Title: Chromatin-enriched proteome of Drosophila ovarian somatic cells (control siRNA) (rows 1–229 of 689)

Ovarian somatic cells (OSCs) are a cultured Drosophila line derived from the somatic follicle cells of the ovary, in which the nuclear Piwi–piRNA pathway silences transposable elements. Chromatin-associated proteins were enriched with the ChEP method: cells are formaldehyde-crosslinked, nuclei are washed stringently with SDS and urea buffers, and the insoluble chromatin is sheared and de-crosslinked before digestion. These cells were treated with an siRNA against EGFP as a non-targeting control.

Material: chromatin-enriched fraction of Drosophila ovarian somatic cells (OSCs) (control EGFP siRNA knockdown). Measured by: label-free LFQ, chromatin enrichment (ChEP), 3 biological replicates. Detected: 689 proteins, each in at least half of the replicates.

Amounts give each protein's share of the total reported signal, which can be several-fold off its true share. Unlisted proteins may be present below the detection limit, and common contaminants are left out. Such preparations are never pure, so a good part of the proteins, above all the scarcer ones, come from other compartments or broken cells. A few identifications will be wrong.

14-3-3 protein zeta (14-3-3zeta): 6%, known location: cytoplasm and early endosome; Heat shock 70 kDa protein cognate 4 (Hsc70-4): 3.3%, known location: cytoplasm and perinuclear region; Polyadenylate-binding protein (pAbp): 3.2%; Tubulin beta-1 chain (betaTub56D): 2.8%, known location: cytoplasm and cytoskeleton; Eukaryotic translation elongation factor 2 (eEF2): 2.4%, known location: cytoplasm; Myosin heavy chain, non-muscle (zip): 2.3%, known location: cell projection and cilium; Elongation factor 1-alpha 1 (eEF1alpha1): 2.3%, known location: cytoplasm; Eukaryotic initiation factor 4A (eIF4A): 1.9%, known location: cytoplasm and cytoplasmic ribonucleoprotein granule; Histone H2B (His2B): 1.8%, known location: nucleus and chromosome; Histone H1 (His1): 1.8%, known location: nucleus and chromosome; Lamin Dm0 (Lam): 1.4%, known location: nucleus and cytoplasm; Tubulin alpha-3 chain (alphaTub84D/alphaTub84B/alphaTub85E): 1.4%, known location: cytoplasm and cytoskeleton; Actin-5C (Act5C/Act42A/Act88F/…): 1.3%, known location: cytoplasm and cytoskeleton; DNA-binding protein modulo (mod): 1.2%, known location: nucleus; Large ribosomal subunit protein eL22 (RpL22): 0.92%; Spectrin beta chain (beta-Spec): 0.89%, known location: cytoplasm and cytoskeleton.
Large ribosomal subunit protein uL3 (RpL3): 0.88%, known location: cytoplasm; Probable protein phosphatase CG10417 (CG10417): 0.83%; Peroxiredoxin 2 (Prx2): 0.83%, known location: cytoplasm; Prohibitin 1 (Phb1): 0.81%; Heat shock protein 83 (Hsp83): 0.75%, known location: cytoplasm; Arginine kinase 1 (Argk1): 0.75%; Filamin-A (cher): 0.75%, known location: cytoplasm and cytoskeleton; GTP-binding nuclear protein Ran (Ran): 0.73%, known location: nucleus and cytoplasm; DNA topoisomerase 2 (Top2): 0.7%, known location: nucleus and chromosome; Heat shock protein 60A (Hsp60A): 0.67%, known location: mitochondrion; rRNA 2'-O-methyltransferase fibrillarin (Fib): 0.64%, known location: nucleus and nucleolus; Protein piwi (piwi): 0.64%, known location: cytoplasm and nucleus; Eukaryotic translation initiation factor 3 subunit A (eIF3a): 0.61%, known location: cytoplasm; Zinc finger protein on ecdysone puffs (Pep): 0.6%, known location: nucleus and chromosome; T-complex protein 1 subunit gamma (CCT3): 0.56%, known location: cytoplasm; RuvB-like helicase 2 (rept): 0.56%, known location: nucleus.
Spectrin alpha chain (alpha-Spec): 0.55%, known location: cytoplasm and cytoskeleton; Chromosomal protein D1 (D1): 0.54%, known location: nucleus and chromosome; T-complex protein 1 subunit alpha (CCT1): 0.53%, known location: cytoplasm; ATP-dependent RNA helicase p62 (Rm62): 0.52%, known location: nucleus and nucleolus; Protein slender lobes (sle): 0.52%, known location: nucleus and nucleolus; Small ribosomal subunit protein uS3 (RpS3): 0.51%, known location: cytoplasm and nucleus; Otefin (Ote): 0.51%, known location: nucleus and nucleoplasm; Elongation factor 1-gamma (eEF1gamma): 0.51%, known location: cytoplasm and nucleus; Cytokine-like nuclear factor N-PAC (Ndf): 0.49%, known location: chromosome; Chromatin assembly factor 1 p55 subunit (Caf1-55): 0.48%, known location: nucleus; ATP synthase subunit alpha, mitochondrial (blw): 0.48%, known location: mitochondrion; Probable elongation factor 1-beta (eEF1beta): 0.46%; ATP-dependent RNA helicase bel (bel): 0.43%, known location: cytoplasm; Large ribosomal subunit protein uL2 (RpL8): 0.42%, known location: cytoplasm; Probable RNA helicase armi (armi): 0.42%, known location: cytoplasm; DNA replication licensing factor Mcm6 (Mcm6): 0.42%, known location: nucleus.
Heterogeneous nuclear ribonucleoprotein 27C (Hrb27C): 0.42%, known location: nucleus and cytoplasm; Transitional endoplasmic reticulum ATPase TER94 (TER94): 0.41%, known location: cytoplasm and nucleus; Kinesin heavy chain (Khc): 0.41%, known location: cytoplasm and cytoskeleton; Glutamate dehydrogenase, mitochondrial (Gdh): 0.41%, known location: mitochondrion; Eukaryotic translation initiation factor 3 subunit C (eIF3c): 0.4%, known location: cytoplasm; 205 kDa microtubule-associated protein (Map205): 0.4%, known location: cytoplasm and cytoskeleton; Profilin (chic): 0.4%, known location: cytoplasm and cytoskeleton; Small ribosomal subunit protein eS8 (RpS8): 0.38%, known location: cytoplasm and membrane; Protein argonaute-2 (AGO2): 0.38%, known location: nucleus and cytoplasm; Heat shock 70 kDa protein cognate 5 (Hsc70-5): 0.37%; ATP synthase subunit beta, mitochondrial (ATPsynbeta): 0.36%, known location: mitochondrion; Recombination repair protein 1 (Rrp1): 0.36%, known location: nucleus; DNA replication licensing factor Mcm3 (Mcm3): 0.36%, known location: nucleus and chromosome; Ubiquitin-ribosomal protein eS31 fusion protein (RpS27A/Ubi-p63E): 0.36%, known location: cytoplasm and nucleus; 40S ribosomal protein S14 (RpS14a): 0.35%; Large ribosomal subunit protein uL1 (RpL10Ab): 0.35%.
CCHC-type zinc finger nucleic acid binding protein (CNBP): 0.35%, known location: nucleus and cytoplasm; Large ribosomal subunit protein uL30 (RpL7): 0.34%; Clathrin heavy chain (Chc): 0.34%, known location: cytoplasmic vesicle membrane and membrane; Ribosomal L1 domain-containing protein CG13096 (CG13096): 0.33%; Large ribosomal subunit protein uL4 (RpL4): 0.33%; Protein 4.1 homolog (cora): 0.32%, known location: cell junction and septate junction; Dynein heavy chain, cytoplasmic (Dhc64C): 0.32%, known location: cytoplasm and cytoskeleton; Replication protein A 70 kDa DNA-binding subunit (RPA1): 0.31%, known location: nucleus; ATP-dependent RNA helicase WM6 (Hel25E): 0.31%, known location: nucleus; Protein no-on-transient A (nonA): 0.31%; DNA replication licensing factor Mcm5 (Mcm5): 0.3%, known location: nucleus and cytoplasm; Small ribosomal subunit protein uS10 (RpS20): 0.3%; Vinculin (Vinc): 0.29%, known location: cytoplasm and cytoskeleton; Microtubule-associated protein Jupiter (Jupiter): 0.29%, known location: nucleus and cytoplasm; Nucleoprotein TPR (Mgtor): 0.29%, known location: nucleus and nuclear pore complex; Fragile X messenger ribonucleoprotein 1 homolog (Fmr1): 0.29%, known location: cytoplasm and cytoplasmic ribonucleoprotein granule.
Kinesin-like protein Klp61F (Klp61F): 0.29%, known location: cytoplasm and cytoskeleton; Small ribosomal subunit protein uS17 (RpS11): 0.28%; H/ACA ribonucleoprotein complex subunit 4 (Nop60B): 0.28%, known location: nucleus and nucleolus; Histone H3 (His3): 0.28%, known location: nucleus and chromosome; Phosducin-like protein 2 (PhLP2): 0.27%, known location: cytoplasm; Protein lava lamp (lva): 0.27%, known location: Golgi and cytoplasmic vesicle; Chromatin-remodeling complex ATPase chain Iswi (Iswi): 0.26%, known location: nucleus; Heterochromatin protein 1 (Su(var)205): 0.26%, known location: nucleus and nucleoplasm; Ankyrin repeat and KH domain-containing protein mask (mask): 0.26%, known location: cytoplasm and myofibril; Proteasomal ubiquitin receptor ADRM1 homolog (Rpn13): 0.26%, known location: cytoplasm and nucleus; Peptidyl-prolyl cis-trans isomerase (Cyp1): 0.26%, known location: cytoplasm; 39 kDa FK506-binding nuclear protein (Fkbp39): 0.25%, known location: nucleus; Lamin-C (LamC): 0.25%, known location: nucleus; RNA-binding protein squid (sqd): 0.25%, known location: nucleus and cytoplasm; Endoplasmic reticulum chaperone BiP (Hsc70-3): 0.25%, known location: endoplasmic reticulum; Small ribosomal subunit protein eS19A (RpS19a): 0.24%.
Large ribosomal subunit protein eL20 (RpL18A): 0.23%; Eukaryotic translation initiation factor 2 subunit 1 (eIF2alpha): 0.23%, known location: cytoplasm and cytosol; La-related protein 1 (larp): 0.23%, known location: mitochondrion and cytoplasm; Small ribosomal subunit protein eS1 (RpS3A): 0.23%, known location: cytoplasm; V-type proton ATPase subunit E (Vha26): 0.23%; Ran-binding proteins 9/10 homolog (RanBPM): 0.22%, known location: cytoplasm and membrane; Exportin-1 (emb): 0.22%, known location: nucleus; Probable 26S proteasome non-ATPase regulatory subunit 3 (Rpn3): 0.22%; Hsc70-interacting protein 2 (HIP-R/HIP): 0.22%, known location: cytoplasm; LIM and SH3 domain protein Lasp (Lasp): 0.22%; Calcium-transporting ATPase sarcoplasmic/endoplasmic reticulum type (SERCA): 0.22%, known location: endoplasmic reticulum and sarcoplasmic reticulum membrane; Septin-1 (Septin1): 0.21%, known location: cytoplasm; E3 ubiquitin-protein ligase hyd (hyd): 0.21%, known location: nucleus and cytoplasm; Protein lingerer (lig): 0.21%, known location: cytoplasm; Bifunctional glutamate/proline--tRNA ligase (GluProRS): 0.21%; Serine/threonine-protein kinase polo (polo): 0.21%, known location: cytoplasm.
DNA replication licensing factor MCM4 (dpa): 0.2%, known location: nucleus; Dolichyl-diphosphooligosaccharide--protein glycosyltransferase 48 kDa subunit (Ost48): 0.2%, known location: endoplasmic reticulum; Serine-arginine protein 55 (B52): 0.2%, known location: nucleus; Probable glutamine--tRNA ligase (GlnRS): 0.19%; ATP-dependent RNA helicase me31b (me31B): 0.19%, known location: cytoplasm and cytoplasmic ribonucleoprotein granule; Centrosome-associated zinc finger protein Cp190 (Cp190): 0.19%, known location: nucleus and cytoplasm; Probable ATP-dependent RNA helicase spindle-E (spn-E): 0.19%, known location: cytoplasm and perinuclear region; Caprin homolog (Capr): 0.19%, known location: lipid droplet; Chromodomain-helicase-DNA-binding protein Mi-2 homolog (Mi-2): 0.18%, known location: nucleus and chromosome; Eukaryotic translation initiation factor 3 subunit I (eIF3i): 0.18%, known location: cytoplasm; La-related protein Larp4B (Larp4B): 0.18%; Eukaryotic translation initiation factor 2 subunit 3 (eIF2gamma): 0.18%, known location: cytoplasm and cytosol; Histone H2A.v (His2Av): 0.17%, known location: nucleus and chromosome; Eukaryotic translation initiation factor eIF1 (eIF1): 0.17%; 14-3-3 protein epsilon (14-3-3epsilon): 0.17%; Cofilin/actin-depolymerizing factor homolog (tsr): 0.17%, known location: cytoplasm and cytoskeleton.
Stromal interaction molecule homolog (Stim): 0.17%, known location: cell membrane; V-type proton ATPase catalytic subunit A isoform 2 (Vha68-2): 0.16%; Large ribosomal subunit protein eL24 (RpL24): 0.16%; Nucleoplasmin-like protein (Nlp): 0.16%, known location: nucleus; Eukaryotic translation initiation factor 5A (eEF5): 0.16%, known location: cytoplasm; Anamorsin homolog (CIAPIN1): 0.16%, known location: cytoplasm and mitochondrion; Ribosome production factor 2 homolog (Non3): 0.16%, known location: nucleus and nucleolus; Exocyst complex component 1 (Sec3): 0.16%; Protein disulfide-isomerase (Pdi): 0.16%, known location: endoplasmic reticulum; Eukaryotic translation initiation factor 3 subunit G-1 (eIF3g1): 0.15%, known location: cytoplasm; Inactive peptidyl-prolyl cis-trans isomerase shutdown (shu): 0.15%, known location: cytoplasm and cytoplasmic ribonucleoprotein granule; C-terminal-binding protein (CtBP): 0.15%, known location: nucleus; Probable arginine--tRNA ligase, cytoplasmic (ArgRS): 0.15%, known location: cytoplasm and cytosol; REST corepressor (CoRest): 0.15%, known location: nucleus; Multifunctional protein r (r): 0.15%, known location: cytoplasm; Transcription elongation factor S-II (TfIIS): 0.14%, known location: nucleus.
Protein clueless (clu): 0.14%, known location: cytoplasm; Small ribosomal subunit protein eS21 (RpS21): 0.14%, known location: cytoplasm and cytosol; COP9 signalosome complex subunit 3 (CSN3): 0.14%, known location: cytoplasm and nucleus; Protein groucho (gro): 0.14%, known location: nucleus; FK506-binding protein 59 (Fkbp59): 0.14%; Large ribosomal subunit protein eL37A (RpL37-1): 0.14%; GIGYF family protein Gyf (Gyf): 0.14%; Peptidyl-prolyl cis-trans isomerase Fkbp12 (Fkbp12): 0.14%, known location: cytoplasm; Large ribosomal subunit protein eL19 (RpL19): 0.14%; Putative peptidyl-prolyl cis-trans isomerase dodo (dod): 0.14%; Transport and Golgi organization protein 1 (Tango1): 0.13%, known location: Golgi; Small ribosomal subunit protein eS6 (RpS6): 0.13%, known location: cytoplasm and nucleus; Protein hu-li tai shao (hts): 0.12%, known location: cytoplasm and cytoskeleton; RNA-binding protein 8A (tsu): 0.12%, known location: nucleus and cytoplasm; DNA-directed RNA polymerase II subunit RPB1 (Polr2A): 0.12%, known location: nucleus; Protein CDV3 homolog (CG3760): 0.12%.
Phosphoglycerate kinase (Pgk): 0.12%, known location: cytoplasm; Alanine--tRNA ligase, cytoplasmic (AlaRS): 0.12%, known location: cytoplasm; Protein held out wings (how): 0.12%, known location: nucleus; Probable DNA mismatch repair protein Msh6 (Msh6): 0.12%; Ran GTPase-activating protein (RanGAP): 0.12%, known location: cytoplasm and nucleus; Tripeptidyl-peptidase 2 (TppII): 0.11%, known location: cytoplasm; Zinc finger protein 593 homolog (CG3224): 0.11%, known location: nucleus and cytoplasm; Coatomer subunit beta (betaCOP): 0.11%, known location: cytoplasm and Golgi; Heterogeneous nuclear ribonucleoprotein A1 (Hrb98DE): 0.11%, known location: nucleus; Anillin (scra): 0.11%, known location: nucleus and cytoplasm; DNA-directed RNA polymerase II subunit RPB2 (Polr2B): 0.11%, known location: nucleus; Hsp90 co-chaperone Cdc37 (Cdc37): 0.11%, known location: cytoplasm; Regulator of chromosome condensation (Rcc1): 0.11%, known location: nucleus and cytoplasm; 26S proteasome non-ATPase regulatory subunit 11 (Rpn6): 0.11%; Nuclear pore complex protein Nup88 (mbo): 0.11%, known location: nucleus and nuclear pore complex; Proteasome-associated protein ECM29 homolog (CG8858): 0.11%, known location: cytoplasm.
Phenylalanine--tRNA ligase alpha subunit (alpha-PheRS): 0.1%, known location: cytoplasm; Probable ribosome biogenesis protein RLP24 (RpL24-like): 0.1%, known location: nucleus and nucleolus; Glyceraldehyde-3-phosphate dehydrogenase 1 (Gapdh1): 0.1%, known location: cytoplasm; MAP kinase-activated protein kinase 2 (MAPk-Ak2): 0.1%; Large ribosomal subunit protein uL5 (RpL11): 0.1%, known location: nucleus and cytoplasm; Coatomer subunit gamma (gammaCOP): 0.099%, known location: cytoplasm and Golgi; Large ribosomal subunit protein eL31 (RpL31): 0.099%; RNA-binding protein pno1 (l(1)G0004): 0.099%, known location: nucleus and nucleolus; Hepatocyte growth factor-regulated tyrosine kinase substrate (Hrs): 0.098%, known location: cytoplasm and cell cortex; POC1 centriolar protein homolog (Poc1): 0.094%; Ribosome biogenesis protein BOP1 homolog (CG5033): 0.094%, known location: nucleus and nucleolus; Transcription elongation factor SPT5 (Spt5): 0.093%, known location: nucleus and chromosome; Ribosome biogenesis protein WDR12 homolog (CG6724): 0.092%, known location: nucleus and nucleolus; ATP-dependent helicase brm (brm): 0.091%, known location: nucleus; Sodium/potassium-transporting ATPase subunit alpha (Atpalpha): 0.09%, known location: cell membrane; Coatomer subunit beta' (beta'COP): 0.09%, known location: cytoplasm and Golgi.
Eukaryotic translation initiation factor 3 subunit B (eIF3b): 0.09%, known location: cytoplasm; Calmodulin (Cam): 0.089%, known location: cytoplasm and cell cortex; Succinate dehydrogenase [ubiquinone] flavoprotein subunit, mitochondrial (SdhA): 0.087%, known location: mitochondrion; RuvB-like helicase 1 (pont): 0.086%, known location: nucleus; Polyadenylate-binding protein 2 (Pabp2): 0.085%, known location: nucleus and cytoplasm; Eukaryotic translation initiation factor 3 subunit H (eIF3h): 0.085%, known location: cytoplasm; Large ribosomal subunit protein uL16 (RpL10): 0.083%; Ribonucleoside-diphosphate reductase large subunit (RnrL): 0.083%; Protein Notchless (Nle): 0.083%, known location: nucleus and nucleolus; Proliferating cell nuclear antigen (PCNA): 0.083%, known location: nucleus and chromosome; Ribosomal RNA processing protein 1 homolog (Nnp-1): 0.082%, known location: nucleus; Small ribosomal subunit protein eS10B (RpS10b): 0.082%, known location: cytoplasm; Cullin-associated NEDD8-dissociated protein 1 (Cand1): 0.081%; Modifier of mdg4 (mod(mdg4)): 0.081%, known location: nucleus and chromosome; Guanylate binding protein 128up (128up): 0.08%; Proteasome subunit alpha type-6 (Prosalpha1): 0.08%, known location: cytoplasm and nucleus.
Guanine nucleotide-binding protein-like 3 homolog (Ns1): 0.08%, known location: nucleus and nucleolus; Heat shock factor protein (Hsf): 0.08%, known location: nucleus; Ribonucleoside-diphosphate reductase subunit M2 (RnrS): 0.078%, known location: cytoplasm; Protein Gawky (gw): 0.077%, known location: cytoplasm and p-body; Importin subunit alpha (Pen): 0.076%, known location: cytoplasm and nucleus; Small ribosomal subunit protein uS5 (RpS2): 0.076%; Nuclear pore complex protein Nup153 (Nup153): 0.076%, known location: nucleus and nuclear pore complex; Serrate RNA effector molecule homolog (Ars2): 0.075%, known location: nucleus; NADH-ubiquinone oxidoreductase 75 kDa subunit, mitochondrial (ND-75): 0.074%, known location: mitochondrion; Ataxin-2 homolog (Atx2): 0.073%, known location: cytoplasm; Proteasome subunit alpha type-7-1 (Prosalpha4): 0.073%, known location: cytoplasm and nucleus; 26S proteasome non-ATPase regulatory subunit 14 (Rpn11): 0.073%; Inositol-3-phosphate synthase (Inos): 0.073%, known location: cytoplasm; Catalase (Cat): 0.072%, known location: peroxisome; Eukaryotic translation initiation factor 3 subunit D-1 (eIF3d1): 0.072%, known location: cytoplasm; DNA repair protein RAD50 (rad50): 0.072%, known location: nucleus and chromosome.
Host cell factor (Hcf): 0.072%, known location: nucleus; Acidic leucine-rich nuclear phosphoprotein 32 family member A (Anp32a): 0.072%, known location: nucleus and cytoplasm; Centrosomin (cnn): 0.072%, known location: cytoplasm and cytoskeleton; Bifunctional lysine-specific demethylase and histidyl-hydroxylase NO66 (NO66): 0.072%, known location: nucleus; ATP synthase subunit d, mitochondrial (ATPsynD): 0.071%, known location: mitochondrion.

Core chromatin and nuclear envelope proteins rank high, including histones H2B and H1, Lamin Dm0, topoisomerase II, the D1 chromosomal protein and Otefin, alongside Piwi itself and the piRNA-pathway helicase Armitage. Abundant cytoplasmic proteins such as 14-3-3zeta, Hsc70-4, tubulins and translation elongation factors also sit near the top, so this is an enriched rather than a pure chromatin fraction, and crosslinking will retain some non-chromatin proteins.